Ighv2-5 – Immunoglobulin heavy variable 2-5 in Mus musculus

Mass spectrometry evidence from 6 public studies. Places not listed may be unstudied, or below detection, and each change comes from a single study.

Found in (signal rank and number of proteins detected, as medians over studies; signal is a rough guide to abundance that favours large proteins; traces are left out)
* blood plasma; rank 320 of 640 (4 studies, 210 to 570)
* cardiomyocytes; rank 3000 of 5500 (1 study)

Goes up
* blood plasma of C57BL/6 (Black) mice; 12 days after Trypanosoma brucei brucei infection vs before infection, in control Black mice: 5.1x (n=3)
* blood plasma of haptoglobin-knockout mice; 12 days after Trypanosoma brucei brucei infection vs before infection, in haptoglobin-knockout mice: 5.5x (n=3)

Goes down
* primary B cells from mouse lymph nodes; activated vs naive: 5.5x (n=3)
* B cells purified from lymph nodes of adult C57BL/6 mice; anti-CD40 (40 h) vs naive: 5.6x (n=3)
* B cells purified from lymph nodes of adult C57BL/6 mice; anti-CD40 + IL-4 (40 h) vs naive: 1.9x (n=3)
* B cells purified from lymph nodes of adult C57BL/6 mice; anti-IgM (40 h) vs naive: quantified only in naive (n=3)
* B cells purified from lymph nodes of adult C57BL/6 mice; anti-IgM + anti-CD40 (40 h) vs naive: quantified only in naive (n=3); this study has 2 more such comparisons